# Zymomonas mobilis rplF, Large ribosomal subunit protein uL6 [Q5NQ50]

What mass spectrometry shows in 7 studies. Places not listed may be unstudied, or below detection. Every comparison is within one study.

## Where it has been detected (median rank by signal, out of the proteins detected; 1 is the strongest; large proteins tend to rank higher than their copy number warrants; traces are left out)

cultured cells	#53 of 1500 (7 studies, 46 to 65)

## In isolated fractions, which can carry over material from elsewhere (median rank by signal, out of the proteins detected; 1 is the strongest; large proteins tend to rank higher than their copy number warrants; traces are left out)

cultured cells, culture medium	#63 of 1200 (1 study)

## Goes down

cell pellets of Zymomonas mobilis ZM4 expressing Caulobacter crescentus glycosyl hydrolase GH3 | cellobiose-adapted growth vs glucose growth | 1.6× (n=3)
extracellular fraction (culture supernatant) of Zymomonas mobilis ZM4 expressing Caulobacter crescentus glycosyl hydrolase GH3 | cellobiose-adapted growth vs glucose growth | 2.4× (n=3)